SAP18, Histone deacetylase complex subunit SAP18, Sus scrofa

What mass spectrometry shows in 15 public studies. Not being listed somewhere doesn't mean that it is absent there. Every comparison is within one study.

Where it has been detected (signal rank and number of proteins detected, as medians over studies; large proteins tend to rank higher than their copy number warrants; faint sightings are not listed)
  pancreatic ductal organoids — rank 910 of 8300 (1 study)
  endometrium — rank 780 of 5100 (1 study)
  granulosa cells — rank 790 of 4300 (1 study)
  ileum — rank 710 of 3300 (1 study)
  cecum — rank 880 of 3500 (1 study)
  pancreas — rank 1400 of 6500 (2 studies, 1100 to 1700)
  distal colon — rank 1000 of 3200 (1 study)
  duodenum — rank 1100 of 3500 (1 study)
  lung — rank 1000 of 2800 (2 studies, 420 to 1600)
  stomach pylorus — rank 1100 of 3000 (1 study)
  liver — rank 1500 of 5600 (1 study)
  jejunum — rank 1300 of 3500 (1 study)
  peripheral blood mononuclear cells — rank 1200 of 2800 (1 study)
  anterior pituitary cells — rank 2000 of 6400 (1 study)
  stomach fundus — rank 1300 of 2400 (1 study)
  proximal colon — rank 1700 of 3500 (1 study)
  lung — rank 2100 of 4200 (2 studies, 1500 to 2700)
  airway leukocytes — rank 1700 of 2400 (1 study)
  longissimus dorsi muscle — rank 2900 of 5100 (1 study)
  left ventricle — rank 3200 of 5000 (1 study)
  right atrium — rank 3300 of 5200 (1 study)
  left atrium — rank 3300 of 5200 (1 study)
  right ventricle — rank 3300 of 5000 (1 study)

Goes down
  6 months vs 0 months old, large-body Lijiang pigs, in longissimus dorsi muscle of large-body Lijiang pigs: 2.3× (n=3)
  6 months vs 0 months old, small-body Lijiang pigs, in longissimus dorsi muscle of small-body Lijiang pigs: 1.7× (n=3)